## LPU83_pLPU83d_0290 – Putative ABC-type transport system, periplasmic component/surface lipoprotein in Rhizobium favelukesii

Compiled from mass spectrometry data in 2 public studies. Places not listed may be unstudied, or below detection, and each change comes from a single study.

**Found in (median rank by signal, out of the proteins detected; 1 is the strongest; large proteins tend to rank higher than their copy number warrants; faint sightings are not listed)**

- cultured cells | #580 of 3300 (1 study)

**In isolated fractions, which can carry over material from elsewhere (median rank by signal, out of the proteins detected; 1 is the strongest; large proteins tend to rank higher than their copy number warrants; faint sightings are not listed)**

- cultured cells, culture medium | #98 of 1000 (1 study)
- cultured cells, cytosol | #430 of 1800 (1 study)